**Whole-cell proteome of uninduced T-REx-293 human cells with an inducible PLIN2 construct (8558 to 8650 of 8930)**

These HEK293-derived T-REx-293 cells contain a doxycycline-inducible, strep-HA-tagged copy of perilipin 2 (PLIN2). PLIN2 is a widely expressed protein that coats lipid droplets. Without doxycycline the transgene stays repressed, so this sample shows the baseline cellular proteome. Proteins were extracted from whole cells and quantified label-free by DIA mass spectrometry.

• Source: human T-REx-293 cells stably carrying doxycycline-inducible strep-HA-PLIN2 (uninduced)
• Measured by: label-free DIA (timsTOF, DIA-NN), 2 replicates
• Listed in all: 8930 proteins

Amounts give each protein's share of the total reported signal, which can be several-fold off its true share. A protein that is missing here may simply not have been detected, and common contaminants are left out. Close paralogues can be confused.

{"rank": 8558, "gene": "ZBTB34", "protein_id": "Q8NCN2", "description": "Zinc finger and BTB domain-containing protein 34", "share (ppm)": 4.2, "detected_in": "2/2"}
{"rank": 8559, "gene": "TEP1", "protein_id": "Q99973", "description": "Telomerase protein component 1", "share (ppm)": 4.2, "detected_in": "2/2"}
{"rank": 8560, "gene": "TBCK", "protein_id": "Q8TEA7", "description": "TBC domain-containing protein kinase-like protein", "share (ppm)": 4.2, "detected_in": "2/2"}
{"rank": 8561, "gene": "SNRK", "protein_id": "Q9NRH2", "description": "SNF-related serine/threonine-protein kinase", "share (ppm)": 4.2, "detected_in": "2/2"}
{"rank": 8562, "gene": "BEND7", "protein_id": "Q8N7W2", "description": "BEN domain-containing protein 7", "share (ppm)": 4.2, "detected_in": "1/2"}
{"rank": 8563, "gene": "SETD6", "protein_id": "Q8TBK2", "description": "N-lysine methyltransferase SETD6", "share (ppm)": 4.2, "detected_in": "2/2"}
{"rank": 8564, "gene": "LOX", "protein_id": "P28300", "description": "Protein-lysine 6-oxidase", "share (ppm)": 4.2, "detected_in": "2/2"}
{"rank": 8565, "gene": "C2orf88", "protein_id": "Q9BSF0", "description": "Small membrane A-kinase anchor protein", "share (ppm)": 4.2, "detected_in": "2/2"}
{"rank": 8566, "gene": "DUSP9", "protein_id": "Q99956", "description": "Dual specificity protein phosphatase 9", "share (ppm)": 4.2, "detected_in": "2/2"}
{"rank": 8567, "gene": "TRPM7", "protein_id": "Q96QT4", "description": "Transient receptor potential cation channel subfamily M member 7", "share (ppm)": 4.2, "detected_in": "2/2"}
{"rank": 8568, "gene": "TNIP2", "protein_id": "Q8NFZ5", "description": "TNFAIP3-interacting protein 2", "share (ppm)": 4.2, "detected_in": "2/2"}
{"rank": 8569, "gene": "STK16", "protein_id": "O75716", "description": "Serine/threonine-protein kinase 16", "share (ppm)": 4.1, "detected_in": "1/2"}
{"rank": 8570, "gene": "MEX3B", "protein_id": "Q6ZN04", "description": "RNA-binding protein MEX3B", "share (ppm)": 4.1, "detected_in": "2/2"}
{"rank": 8571, "gene": "FERRY3", "protein_id": "Q9NQ89", "description": "Ferry endosomal RAB5 effector complex subunit 3", "share (ppm)": 4.1, "detected_in": "2/2"}
{"rank": 8572, "gene": "PRAME", "protein_id": "P78395", "description": "Melanoma antigen preferentially expressed in tumors", "share (ppm)": 4.1, "detected_in": "2/2"}
{"rank": 8573, "gene": "FBXO6", "protein_id": "Q9NRD1", "description": "F-box only protein 6", "share (ppm)": 4.1, "detected_in": "2/2"}
{"rank": 8574, "gene": "ZNF263", "protein_id": "O14978", "description": "Zinc finger protein 263", "share (ppm)": 4.1, "detected_in": "2/2"}
{"rank": 8575, "gene": "MED21", "protein_id": "Q13503", "description": "Mediator of RNA polymerase II transcription subunit 21", "share (ppm)": 4.1, "detected_in": "2/2"}
{"rank": 8576, "gene": "SNAPC5", "protein_id": "O75971", "description": "snRNA-activating protein complex subunit 5", "share (ppm)": 4.1, "detected_in": "2/2"}
{"rank": 8577, "gene": "SDHAF4", "protein_id": "Q5VUM1", "description": "Succinate dehydrogenase assembly factor 4, mitochondrial", "share (ppm)": 4.1, "detected_in": "2/2"}
{"rank": 8578, "gene": "C22orf39", "protein_id": "Q6P5X5", "description": "Synaptic plasticity regulator PANTS", "share (ppm)": 4.1, "detected_in": "2/2"}
{"rank": 8579, "gene": "GTF2IRD1", "protein_id": "Q9UHL9", "description": "General transcription factor II-I repeat domain-containing protein 1", "share (ppm)": 4.1, "detected_in": "2/2"}
{"rank": 8580, "gene": "COL9A1", "protein_id": "P20849", "description": "Collagen alpha-1(IX) chain", "share (ppm)": 4.1, "detected_in": "2/2"}
{"rank": 8581, "gene": "MELTF", "protein_id": "P08582", "description": "Melanotransferrin", "share (ppm)": 4.1, "detected_in": "2/2"}
{"rank": 8582, "gene": "ZMYND19", "protein_id": "Q96E35", "description": "Zinc finger MYND domain-containing protein 19", "share (ppm)": 4.1, "detected_in": "2/2"}
{"rank": 8583, "gene": "ACSL6", "protein_id": "Q9UKU0", "description": "Long-chain-fatty-acid--CoA ligase 6", "share (ppm)": 4.1, "detected_in": "2/2"}
{"rank": 8584, "gene": "PSMB9", "protein_id": "P28065", "description": "Proteasome subunit beta type-9", "share (ppm)": 4.1, "detected_in": "2/2"}
{"rank": 8585, "gene": "ANTXR2", "protein_id": "P58335", "description": "Anthrax toxin receptor 2", "share (ppm)": 4, "detected_in": "2/2"}
{"rank": 8586, "gene": "ABHD4", "protein_id": "Q8TB40", "description": "(Lyso)-N-acylphosphatidylethanolamine lipase", "share (ppm)": 4, "detected_in": "2/2"}
{"rank": 8587, "gene": "C18orf63", "protein_id": "Q68DL7", "description": "Uncharacterized protein C18orf63", "share (ppm)": 4, "detected_in": "1/2"}
{"rank": 8588, "gene": "TMCC1", "protein_id": "O94876", "description": "Transmembrane and coiled-coil domains protein 1", "share (ppm)": 4, "detected_in": "2/2"}
{"rank": 8589, "gene": "ZC3H12A", "protein_id": "Q5D1E8", "description": "Endoribonuclease ZC3H12A", "share (ppm)": 4, "detected_in": "2/2"}
{"rank": 8590, "gene": "PPP1R16A", "protein_id": "Q96I34", "description": "Protein phosphatase 1 regulatory subunit 16A", "share (ppm)": 4, "detected_in": "2/2"}
{"rank": 8591, "gene": "C11orf96", "protein_id": "Q7Z7L8", "description": "Uncharacterized protein C11orf96", "share (ppm)": 4, "detected_in": "2/2"}
{"rank": 8592, "gene": "F10", "protein_id": "P00742", "description": "Coagulation factor X", "share (ppm)": 4, "detected_in": "1/2"}
{"rank": 8593, "gene": "GRAMD1B", "protein_id": "Q3KR37", "description": "Protein Aster-B", "share (ppm)": 4, "detected_in": "2/2"}
{"rank": 8594, "gene": "LPL", "protein_id": "P06858", "description": "Lipoprotein lipase", "share (ppm)": 4, "detected_in": "2/2"}
{"rank": 8595, "gene": "MCOLN1", "protein_id": "Q9GZU1", "description": "Mucolipin-1", "share (ppm)": 4, "detected_in": "2/2"}
{"rank": 8596, "gene": "AGO4/AGO1", "protein_id": "Q9HCK5", "description": "Protein argonaute-4", "share (ppm)": 4, "detected_in": "2/2"}
{"rank": 8597, "gene": "RNF168", "protein_id": "Q8IYW5", "description": "E3 ubiquitin-protein ligase RNF168", "share (ppm)": 4, "detected_in": "2/2"}
{"rank": 8598, "gene": "SPATA31C1", "protein_id": "P0DKV0", "description": "Spermatogenesis-associated protein 31C1", "share (ppm)": 4, "detected_in": "1/2"}
{"rank": 8599, "gene": "PAIP2", "protein_id": "Q9BPZ3", "description": "Polyadenylate-binding protein-interacting protein 2", "share (ppm)": 4, "detected_in": "2/2"}
{"rank": 8600, "gene": "SCMH1", "protein_id": "Q96GD3", "description": "Polycomb protein SCMH1", "share (ppm)": 4, "detected_in": "2/2"}
{"rank": 8601, "gene": "PRKCE", "protein_id": "Q02156", "description": "Protein kinase C epsilon type", "share (ppm)": 4, "detected_in": "2/2"}
{"rank": 8602, "gene": "OXLD1", "protein_id": "Q5BKU9", "description": "Oxidoreductase-like domain-containing protein 1", "share (ppm)": 4, "detected_in": "2/2"}
{"rank": 8603, "gene": "FOSL2", "protein_id": "P15408", "description": "Fos-related antigen 2", "share (ppm)": 4, "detected_in": "2/2"}
{"rank": 8604, "gene": "FBXL17", "protein_id": "Q9UF56", "description": "F-box/LRR-repeat protein 17", "share (ppm)": 4, "detected_in": "2/2"}
{"rank": 8605, "gene": "NOL4L", "protein_id": "Q96MY1", "description": "Nucleolar protein 4-like", "share (ppm)": 3.9, "detected_in": "1/2"}
{"rank": 8606, "gene": "ANKRD39", "protein_id": "Q53RE8", "description": "Ankyrin repeat domain-containing protein 39", "share (ppm)": 3.9, "detected_in": "2/2"}
{"rank": 8607, "gene": "S100A16", "protein_id": "Q96FQ6", "description": "Protein S100-A16", "share (ppm)": 3.9, "detected_in": "1/2"}
{"rank": 8608, "gene": "RASEF", "protein_id": "Q8IZ41", "description": "Ras and EF-hand domain-containing protein", "share (ppm)": 3.9, "detected_in": "2/2"}
{"rank": 8609, "gene": "ZCCHC12", "protein_id": "Q6PEW1", "description": "Zinc finger CCHC domain-containing protein 12", "share (ppm)": 3.9, "detected_in": "2/2"}
{"rank": 8610, "gene": "ZNF365", "protein_id": "Q70YC5", "description": "Protein ZNF365", "share (ppm)": 3.9, "detected_in": "2/2"}
{"rank": 8611, "gene": "OGFOD2", "protein_id": "Q6N063", "description": "2-oxoglutarate and iron-dependent oxygenase domain-containing protein 2", "share (ppm)": 3.9, "detected_in": "2/2"}
{"rank": 8612, "gene": "DOCK8", "protein_id": "Q8NF50", "description": "Dedicator of cytokinesis protein 8", "share (ppm)": 3.9, "detected_in": "2/2"}
{"rank": 8613, "gene": "GNG4", "protein_id": "P50150", "description": "Guanine nucleotide-binding protein G(I)/G(S)/G(O) subunit gamma-4", "share (ppm)": 3.9, "detected_in": "2/2"}
{"rank": 8614, "gene": "CREB3L2", "protein_id": "Q70SY1", "description": "Cyclic AMP-responsive element-binding protein 3-like protein 2", "share (ppm)": 3.9, "detected_in": "2/2"}
{"rank": 8615, "gene": "PHF1", "protein_id": "O43189", "description": "PHD finger protein 1", "share (ppm)": 3.9, "detected_in": "2/2"}
{"rank": 8616, "gene": "FADS3", "protein_id": "Q9Y5Q0", "description": "Fatty acid desaturase 3", "share (ppm)": 3.9, "detected_in": "2/2"}
{"rank": 8617, "gene": "NXT2", "protein_id": "Q9NPJ8", "description": "NTF2-related export protein 2", "share (ppm)": 3.9, "detected_in": "2/2"}
{"rank": 8618, "gene": "PLEKHA8", "protein_id": "Q96JA3", "description": "Pleckstrin homology domain-containing family A member 8", "share (ppm)": 3.9, "detected_in": "2/2"}
{"rank": 8619, "gene": "FBXW7", "protein_id": "Q969H0", "description": "F-box/WD repeat-containing protein 7", "share (ppm)": 3.9, "detected_in": "2/2"}
{"rank": 8620, "gene": "SIM1", "protein_id": "P81133", "description": "Single-minded homolog 1", "share (ppm)": 3.9, "detected_in": "2/2"}
{"rank": 8621, "gene": "PDZD7", "protein_id": "Q9H5P4", "description": "PDZ domain-containing protein 7", "share (ppm)": 3.9, "detected_in": "2/2"}
{"rank": 8622, "gene": "WDR17", "protein_id": "Q8IZU2", "description": "WD repeat-containing protein 17", "share (ppm)": 3.9, "detected_in": "2/2"}
{"rank": 8623, "gene": "AUNIP", "protein_id": "Q9H7T9", "description": "Aurora kinase A- and ninein-interacting protein", "share (ppm)": 3.8, "detected_in": "2/2"}
{"rank": 8624, "gene": "FBXL15", "protein_id": "Q9H469", "description": "F-box/LRR-repeat protein 15", "share (ppm)": 3.8, "detected_in": "2/2"}
{"rank": 8625, "gene": "PIM2", "protein_id": "Q9P1W9", "description": "Serine/threonine-protein kinase pim-2", "share (ppm)": 3.8, "detected_in": "2/2"}
{"rank": 8626, "gene": "PGM5", "protein_id": "Q15124", "description": "Phosphoglucomutase-like protein 5", "share (ppm)": 3.8, "detected_in": "2/2"}
{"rank": 8627, "gene": "SMIM1", "protein_id": "B2RUZ4", "description": "Small integral membrane protein 1", "share (ppm)": 3.8, "detected_in": "1/2"}
{"rank": 8628, "gene": "RADIL", "protein_id": "Q96JH8", "description": "Ras-associating and dilute domain-containing protein", "share (ppm)": 3.8, "detected_in": "2/2"}
{"rank": 8629, "gene": "ETAA1", "protein_id": "Q9NY74", "description": "Ewing's tumor-associated antigen 1", "share (ppm)": 3.8, "detected_in": "2/2"}
{"rank": 8630, "gene": "PMS2CL", "protein_id": "Q68D20", "description": "Protein PMS2CL", "share (ppm)": 3.8, "detected_in": "2/2"}
{"rank": 8631, "gene": "TANK", "protein_id": "Q92844", "description": "TRAF family member-associated NF-kappa-B activator", "share (ppm)": 3.8, "detected_in": "2/2"}
{"rank": 8632, "gene": "CYB5D2", "protein_id": "Q8WUJ1", "description": "Neuferricin", "share (ppm)": 3.8, "detected_in": "2/2"}
{"rank": 8633, "gene": "TMEM219", "protein_id": "Q86XT9", "description": "Insulin-like growth factor-binding protein 3 receptor", "share (ppm)": 3.7, "detected_in": "2/2"}
{"rank": 8634, "gene": "SPIDR", "protein_id": "Q14159", "description": "DNA repair-scaffolding protein", "share (ppm)": 3.7, "detected_in": "2/2"}
{"rank": 8635, "gene": "NOL3", "protein_id": "O60936", "description": "Nucleolar protein 3", "share (ppm)": 3.7, "detected_in": "2/2"}
{"rank": 8636, "gene": "RNF11", "protein_id": "Q9Y3C5", "description": "RING finger protein 11", "share (ppm)": 3.7, "detected_in": "2/2"}
{"rank": 8637, "gene": "HEG1", "protein_id": "Q9ULI3", "description": "Protein HEG homolog 1", "share (ppm)": 3.7, "detected_in": "1/2"}
{"rank": 8638, "gene": "CPEB3", "protein_id": "Q8NE35", "description": "Cytoplasmic polyadenylation element-binding protein 3", "share (ppm)": 3.7, "detected_in": "2/2"}
{"rank": 8639, "gene": "TLE4", "protein_id": "Q04727", "description": "Transducin-like enhancer protein 4", "share (ppm)": 3.7, "detected_in": "2/2"}
{"rank": 8640, "gene": "TPPP3", "protein_id": "Q9BW30", "description": "Tubulin polymerization-promoting protein family member 3", "share (ppm)": 3.7, "detected_in": "2/2"}
{"rank": 8641, "gene": "PPP2R3A", "protein_id": "Q06190", "description": "Serine/threonine-protein phosphatase 2A regulatory subunit B'' subunit alpha", "share (ppm)": 3.7, "detected_in": "2/2"}
{"rank": 8642, "gene": "PIGH", "protein_id": "Q14442", "description": "Phosphatidylinositol N-acetylglucosaminyltransferase subunit H", "share (ppm)": 3.7, "detected_in": "2/2"}
{"rank": 8643, "gene": "TNFAIP1", "protein_id": "Q13829", "description": "BTB/POZ domain-containing adapter for CUL3-mediated RhoA degradation protein 2", "share (ppm)": 3.7, "detected_in": "2/2"}
{"rank": 8644, "gene": "ZNF417/ZNF587", "protein_id": "Q8TAU3", "description": "Zinc finger protein 417", "share (ppm)": 3.7, "detected_in": "2/2"}
{"rank": 8645, "gene": "C4orf54", "protein_id": "D6RIA3", "description": "Uncharacterized protein C4orf54", "share (ppm)": 3.7, "detected_in": "2/2"}
{"rank": 8646, "gene": "DPYD", "protein_id": "Q12882", "description": "Dihydropyrimidine dehydrogenase [NADP(+)]", "share (ppm)": 3.7, "detected_in": "2/2"}
{"rank": 8647, "gene": "ASAP3", "protein_id": "Q8TDY4", "description": "Arf-GAP with SH3 domain, ANK repeat and PH domain-containing protein 3", "share (ppm)": 3.7, "detected_in": "2/2"}
{"rank": 8648, "gene": "TUBB1", "protein_id": "Q9H4B7", "description": "Tubulin beta-1 chain", "share (ppm)": 3.7, "detected_in": "2/2"}
{"rank": 8649, "gene": "DBF4", "protein_id": "Q9UBU7", "description": "Protein DBF4 homolog A", "share (ppm)": 3.7, "detected_in": "2/2"}
{"rank": 8650, "gene": "PRKAG2", "protein_id": "Q9UGJ0", "description": "5'-AMP-activated protein kinase subunit gamma-2", "share (ppm)": 3.7, "detected_in": "2/2"}